SHINC3 SHINC3 in Homo sapiens [A6QKW0]

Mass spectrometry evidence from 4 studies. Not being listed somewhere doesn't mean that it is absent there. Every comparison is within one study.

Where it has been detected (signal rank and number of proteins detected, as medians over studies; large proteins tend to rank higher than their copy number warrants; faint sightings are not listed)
- T24 cells: #1700 of 5700 (1 study)
- craniopharyngioma: #2100 of 5300 (1 study)
- T2 cells: #2900 of 4700 (1 study)
- AML cells: #3300 of 5700 (1 study)